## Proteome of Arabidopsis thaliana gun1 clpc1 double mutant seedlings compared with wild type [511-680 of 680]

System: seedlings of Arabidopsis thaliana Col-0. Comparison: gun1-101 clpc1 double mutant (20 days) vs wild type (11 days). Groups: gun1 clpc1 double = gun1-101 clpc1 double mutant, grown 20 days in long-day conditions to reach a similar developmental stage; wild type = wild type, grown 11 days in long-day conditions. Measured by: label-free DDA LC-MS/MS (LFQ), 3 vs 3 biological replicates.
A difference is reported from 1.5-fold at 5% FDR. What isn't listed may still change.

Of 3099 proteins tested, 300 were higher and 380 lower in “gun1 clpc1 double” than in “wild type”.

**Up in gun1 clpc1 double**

| gene | protein name | factor | replicates agreeing |
| --- | --- | --- | --- |
| RPN11 | 26S proteasome non-ATPase regulatory subunit 14 homolog | 1.5x | 3/3 |
| CPN60A1 | Chaperonin 60 subunit alpha 1, chloroplastic | 1.5x | 3/3 |
| PXM16 | Insulin-degrading enzyme-like 1, peroxisomal | 1.5x | 3/3 |
| ANN1 | Annexin D1 | 1.5x | 3/3 |
| NUCL1 | Nucleolin 1 | 1.5x | 3/3 |
| ALDH6B2 | Methylmalonate-semialdehyde dehydrogenase [acylating], mitochondrial | 1.5x | 3/3 |
| CPEFG | Elongation factor G, chloroplastic | 1.5x | 3/3 |
| CDC48A | Cell division control protein 48 homolog A | 1.5x | 3/3 |
| APM1 | Aminopeptidase M1 | 1.5x | 3/3 |
| RPL27C | Large ribosomal subunit protein eL27x | 1.5x | 3/3 |
| TOC33 | Translocase of chloroplast 33, chloroplastic | 1.5x | 3/3 |
| ACR12 | ACT domain-containing protein ACR12 | 1.5x | 3/3 |
| ACX1 | Peroxisomal acyl-coenzyme A oxidase 1 | 1.5x | 3/3 |
| NDPK3 | Nucleoside diphosphate kinase III, chloroplastic/mitochondrial | 1.5x | 3/3 |
| At3g03920 | Putative H/ACA ribonucleoprotein complex subunit 1-like protein 1 | 1.5x | 3/3 |
| PGM1 | 2,3-bisphosphoglycerate-independent phosphoglycerate mutase 1 | 1.5x | 3/3 |
| RPS11C | Small ribosomal subunit protein uS17x | 1.5x | 3/3 |
| IIL1 | 3-isopropylmalate dehydratase large subunit, chloroplastic | 1.5x | 3/3 |

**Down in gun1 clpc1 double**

| gene | description | factor | replicates agreeing |
| --- | --- | --- | --- |
| PGK1 | Phosphoglycerate kinase 1, chloroplastic | 2x | 3/3 |
| AT5G19140 | Aluminium induced protein with YGL and LRDR motifs | 2x | 3/3 |
| SR1IP1 | BTB/POZ domain-containing protein SR1IP1 | 2x | 3/3 |
| At5g47190 | Large ribosomal subunit protein bL19cy | 2x | 3/3 |
| AT5G62350.1 | Plant invertase/pectin methylesterase inhibitor superfamily protein | 2x | 3/3 |
| SBE2.1 | 1,4-alpha-glucan-branching enzyme 2-1, chloroplastic/amyloplastic | 2x | 2/2 |
| At2g05310 | unknown protein | 2x | 3/3 |
| At3g59780 | Rhodanese/Cell cycle control phosphatase superfamily protein | 1.9x | 3/3 |
| At2g03420 | unknown protein | 1.9x | 2/2 |
| At5g45170 | Haloacid dehalogenase-like hydrolase (HAD) superfamily protein | 1.9x | 3/3 |
| NTRC | NADPH-dependent thioredoxin reductase 3 | 1.9x | 3/3 |
| OEP161 | Outer envelope pore protein 16-1, chloroplastic | 1.9x | 3/3 |
| CURT1B | Protein CURVATURE THYLAKOID 1B, chloroplastic | 1.9x | 3/3 |
| At5g45950 | GDSL esterase/lipase At5g45950 | 1.9x | 2/2 |
| SSL4 | Protein STRICTOSIDINE SYNTHASE-LIKE 4 | 1.9x | 3/3 |
| STN8 | Serine/threonine-protein kinase STN8, chloroplastic | 1.9x | 3/3 |
| At1g54860 | Glycoprotein membrane precursor GPI-anchored | 1.9x | 3/3 |
| BSH | Chromatin structure-remodeling complex protein BSH | 1.9x | 3/3 |
| PIP1-5 | Probable aquaporin PIP1-5 | 1.9x | 3/3 |
| SCY1 | Preprotein translocase subunit SCY1, chloroplastic | 1.9x | 3/3 |
| AGP31 | Non-classical arabinogalactan protein 31 | 1.9x | 3/3 |
| GRXS12 | Monothiol glutaredoxin-S12, chloroplastic | 1.9x | 3/3 |
| CURT1C | Protein CURVATURE THYLAKOID 1C, chloroplastic | 1.9x | 3/3 |
| AT2G21385 | unknown protein | 1.9x | 3/3 |
| AGT1 | Serine--glyoxylate aminotransferase | 1.9x | 3/3 |
| THF1 | Protein THYLAKOID FORMATION 1, chloroplastic | 1.9x | 3/3 |
| At1g77060 | Carboxyvinyl-carboxyphosphonate phosphorylmutase, chloroplastic | 1.9x | 3/3 |
| ACP4 | Acyl carrier protein 4, chloroplastic | 1.9x | 3/3 |
| AT5G36790.3 | Haloacid dehalogenase-like hydrolase (HAD) superfamily protein | 1.9x | 3/3 |
| CSP41A | Chloroplast stem-loop binding protein of 41 kDa a, chloroplastic | 1.9x | 3/3 |
| AIR12 | Auxin-induced in root cultures protein 12 | 1.9x | 3/3 |
| DGR2 | Protein DUF642 L-GALACTONO-1,4-LACTONE-RESPONSIVE GENE 2 | 1.9x | 3/3 |
| FSD1 | Superoxide dismutase [Fe] 1, chloroplastic | 1.8x | 3/3 |
| GGP1 | Gamma-glutamyl peptidase 1 | 1.8x | 3/3 |
| rpl16 | Large ribosomal subunit protein uL16c | 1.8x | 3/3 |
| DVR | Divinyl chlorophyllide a 8-vinyl-reductase, chloroplastic | 1.8x | 3/3 |
| PSA3 | Photosystem I assembly factor PSA3, chloroplastic | 1.8x | 3/3 |
| At5g11420 | BIIDXI-like protein At5g11420 | 1.8x | 3/3 |
| CHUP1 | Protein CHUP1, chloroplastic | 1.8x | 3/3 |
| FKBP16-3 | Peptidyl-prolyl cis-trans isomerase FKBP16-3, chloroplastic | 1.8x | 3/3 |
| PATL2 | Patellin-2 | 1.8x | 3/3 |
| At1g71500 | Rieske (2Fe-2S) domain-containing protein | 1.8x | 3/3 |
| GLB1 | Nitrogen regulatory protein P-II homolog | 1.8x | 3/3 |
| PSRP6 | Large ribosomal subunit protein cL38 | 1.8x | 3/3 |
| EGY2 | Probable zinc metalloprotease EGY2, chloroplastic | 1.8x | 3/3 |
| LIL3.1 | Light-harvesting complex-like protein 3 isotype 1, chloroplastic | 1.8x | 3/3 |
| COR15B | Protein COLD-REGULATED 15B, chloroplastic | 1.8x | 3/3 |
| PPD1 | PsbP domain-containing protein 1, chloroplastic | 1.8x | 3/3 |
| PAP3 | Probable plastid-lipid-associated protein 3, chloroplastic | 1.8x | 3/3 |
| DRT112 | Plastocyanin major isoform, chloroplastic | 1.8x | 3/3 |
| PIP1-2 | Aquaporin PIP1-2 | 1.8x | 3/3 |
| PSRP5 | Large ribosomal subunit protein cL37 | 1.8x | 3/3 |
| LPCAT1/LPCAT2 | Lysophospholipid acyltransferase 1 | 1.8x | 3/3 |
| BGAL8 | Beta-galactosidase 8 | 1.8x | 3/3 |
| HCF244 | Protein HIGH CHLOROPHYLL FLUORESCENCE PHENOTYPE 244, chloroplastic | 1.8x | 3/3 |
| GGH2 | Gamma-glutamyl hydrolase 2 | 1.8x | 3/3 |
| Y3IP1 | Ycf3-interacting protein 1, chloroplastic | 1.7x | 3/3 |
| AT3G08030 | Protein of unknown function, DUF642 | 1.7x | 3/3 |
| AT1G78915 | Tetratricopeptide repeat (TPR)-like superfamily protein | 1.7x | 3/3 |
| AKR4C9 | NADPH-dependent aldo-keto reductase, chloroplastic | 1.7x | 3/3 |
| At5g51010 | Rubredoxin-like superfamily protein | 1.7x | 3/3 |
| At1g14345 | NAD(P)-linked oxidoreductase superfamily protein | 1.7x | 3/3 |
| At1g21440 | Phosphoenolpyruvate carboxylase family protein | 1.7x | 3/3 |
| AT3G47800.1 | Galactose mutarotase-like superfamily protein | 1.7x | 3/3 |
| GLYK | D-glycerate 3-kinase, chloroplastic | 1.7x | 3/3 |
| PPD6 | PsbP domain-containing protein 6, chloroplastic | 1.7x | 3/3 |
| RIBA3 | Monofunctional riboflavin biosynthesis protein RIBA 3, chloroplastic | 1.7x | 3/3 |
| HHL1 | Protein HHL1, chloroplastic | 1.7x | 3/3 |
| DIT2-1 | Dicarboxylate transporter 2.1, chloroplastic | 1.7x | 3/3 |
| AHB2 | Anaerobic nitrite reductase AHB2 | 1.7x | 3/3 |
| At1g44920 | unknown protein | 1.7x | 3/3 |
| LTPG14/LTPG13 | Non-specific lipid transfer protein GPI-anchored 14 | 1.7x | 3/3 |
| PGMP | Phosphoglucomutase, chloroplastic | 1.7x | 3/3 |
| PIFI | Protein POST-ILLUMINATION CHLOROPHYLL FLUORESCENCE INCREASE, chloroplastic | 1.7x | 3/3 |
| PIP2-6 | Probable aquaporin PIP2-6 | 1.7x | 3/3 |
| RPL13 | Large ribosomal subunit protein uL13c | 1.7x | 3/3 |
| PSBS | Photosystem II 22 kDa protein, chloroplastic | 1.7x | 3/3 |
| OHP2 | Light-harvesting complex-like protein OHP2, chloroplastic | 1.7x | 3/3 |
| At1g02475 | Polyketide cyclase/dehydrase and lipid transport superfamily protein | 1.7x | 3/3 |
| accD | Acetyl-coenzyme A carboxylase carboxyl transferase subunit beta, chloroplastic | 1.7x | 3/3 |
| At5g16150 | Plastidic glucose transporter 4 | 1.7x | 3/3 |
| FLU | Protein FLUORESCENT IN BLUE LIGHT, chloroplastic | 1.7x | 3/3 |
| PPD5 | PsbP domain-containing protein 5, chloroplastic | 1.7x | 3/3 |
| At5g07030 | Eukaryotic aspartyl protease family protein | 1.7x | 3/3 |
| CHL | Chloroplastic lipocalin | 1.7x | 3/3 |
| At1g57770 | FAD/NAD(P)-binding oxidoreductase family protein | 1.7x | 3/3 |
| RCA | Ribulose bisphosphate carboxylase/oxygenase activase, chloroplastic | 1.7x | 3/3 |
| FBA1 | Fructose-bisphosphate aldolase 1, chloroplastic | 1.6x | 3/3 |
| GDCST | Aminomethyltransferase, mitochondrial | 1.6x | 3/3 |
| At5g22880/At3g46030/At1g07790/… | Histone H2B.10 | 1.6x | 3/3 |
| CURT1A | Protein CURVATURE THYLAKOID 1A, chloroplastic | 1.6x | 3/3 |
| PHOT1 | Phototropin-1 | 1.6x | 3/3 |
| OSCA3.1 | Hyperosmolality-gated Ca2+ permeable channel 3.1 | 1.6x | 3/3 |
| SCPL8 | Serine carboxypeptidase-like 8 | 1.6x | 3/3 |
| HPR | Glycerate dehydrogenase HPR, peroxisomal | 1.6x | 3/3 |
| AT3G23700.1 | Nucleic acid-binding proteins superfamily | 1.6x | 3/3 |
| PRXQ | Peroxiredoxin Q, chloroplastic | 1.6x | 3/3 |
| FLA8 | Fasciclin-like arabinogalactan protein 8 | 1.6x | 3/3 |
| TGG2 | Myrosinase 2 | 1.6x | 3/3 |
| At5g16400 | Thioredoxin F2, chloroplastic | 1.6x | 3/3 |
| VTE3 | 2-methyl-6-phytyl-1,4-hydroquinone methyltransferase, chloroplastic | 1.6x | 3/3 |
| GLDP1 | Glycine dehydrogenase (decarboxylating) 1, mitochondrial | 1.6x | 3/3 |
| RPS16-1 | Small ribosomal subunit protein bS16cy | 1.6x | 3/3 |
| At1g04420 | NAD(P)-linked oxidoreductase superfamily protein | 1.6x | 3/3 |
| UGT75D1 | UDP-glycosyltransferase 75D1 | 1.6x | 3/3 |
| At2g34460 | Uncharacterized protein At2g34460, chloroplastic | 1.6x | 3/3 |
| PIP2-7 | Aquaporin PIP2-7 | 1.6x | 3/3 |
| AT3G12915.1 | Ribosomal protein S5/Elongation factor G/III/V family protein | 1.6x | 2/2 |
| LFNR1 | Ferredoxin--NADP reductase, leaf isozyme 1, chloroplastic | 1.6x | 3/3 |
| LACS9 | Long chain acyl-CoA synthetase 9, chloroplastic | 1.6x | 3/3 |
| MSI4 | WD-40 repeat-containing protein MSI4 | 1.6x | 3/3 |
| At1g50450 | Saccharopine dehydrogenase | 1.6x | 3/3 |
| MET1 | Protein MET1, chloroplastic | 1.6x | 3/3 |
| At1g73110 | P-loop containing nucleoside triphosphate hydrolases superfamily protein | 1.6x | 3/3 |
| PIP1.4 | Probable aquaporin PIP1-4 | 1.6x | 3/3 |
| PIP1-3 | Aquaporin PIP1-3 | 1.6x | 3/3 |
| PAT | Bifunctional aspartate aminotransferase and glutamate/aspartate-prephenate aminotransferase | 1.6x | 3/3 |
| TGD3 | Protein TRIGALACTOSYLDIACYLGLYCEROL 3, chloroplastic | 1.6x | 3/3 |
| AT5G42070.1 | unknown protein | 1.6x | 3/3 |
| GLN1-2 | Glutamine synthetase cytosolic isozyme 1-2 | 1.6x | 3/3 |
| RPL17 | Large ribosomal subunit protein bL17c | 1.6x | 3/3 |
| OPR1 | 12-oxophytodienoate reductase 1 | 1.6x | 3/3 |
| CAT2 | Catalase-2 | 1.6x | 3/3 |
| GLN2 | Glutamine synthetase, chloroplastic/mitochondrial | 1.6x | 3/3 |
| OEP80 | Outer envelope protein 80, chloroplastic | 1.6x | 3/3 |
| PHS1 | Alpha-glucan phosphorylase 1 | 1.6x | 3/3 |
| ADG2 | Glucose-1-phosphate adenylyltransferase large subunit 1, chloroplastic | 1.6x | 3/3 |
| At3g15360 | Thioredoxin M4, chloroplastic | 1.6x | 3/3 |
| PAP6 | Plastid-lipid-associated protein 6, chloroplastic | 1.6x | 3/3 |
| CSP4 | Cold shock domain-containing protein 4 | 1.6x | 3/3 |
| At5g42100 | Glucan endo-1,3-beta-glucosidase 10 | 1.6x | 3/3 |
| At5g19860 | Protein of unknown function, DUF538 | 1.6x | 3/3 |
| FAP1 | Fatty-acid-binding protein 1 | 1.6x | 3/3 |
| AT5G12950 | Putative glycosyl hydrolase of unknown function (DUF1680) | 1.6x | 3/3 |
| SAD2 | Importin beta-like SAD2 | 1.6x | 3/3 |
| LTPG1 | Non-specific lipid transfer protein GPI-anchored 1 | 1.6x | 3/3 |
| DSP4 | Phosphoglucan phosphatase DSP4, chloroplastic | 1.5x | 3/3 |
| PAP4 | Probable plastid-lipid-associated protein 4, chloroplastic | 1.5x | 3/3 |
| GLO1 | Glycolate oxidase 1 | 1.5x | 3/3 |
| TUBB8 | Tubulin beta-8 chain | 1.5x | 3/3 |
| BAG7 | BAG family molecular chaperone regulator 7 | 1.5x | 3/3 |
| At5g24490 | 30S ribosomal protein, putative | 1.5x | 3/3 |
| At2g37660 | Uncharacterized protein At2g37660, chloroplastic | 1.5x | 3/3 |
| At5g27670 | Probable histone H2A.5 | 1.5x | 3/3 |
| At2g30930 | unknown protein | 1.5x | 3/3 |
| AT4G22690 | cytochrome P450, family 706, subfamily A, polypeptide 2 | 1.5x | 3/3 |
| AT2G30695 | FUNCTIONS IN: molecular_function unknown | 1.5x | 3/3 |
| STR11 | Rhodanese-like domain-containing protein 11, chloroplastic | 1.5x | 3/3 |
| AED3 | Aspartyl protease AED3 | 1.5x | 3/3 |
| At1g56190 | Phosphoglycerate kinase 2, chloroplastic | 1.5x | 3/3 |
| PTAC5 | Protein disulfide isomerase pTAC5, chloroplastic | 1.5x | 3/3 |
| GLO2 | Glycolate oxidase 2 | 1.5x | 3/3 |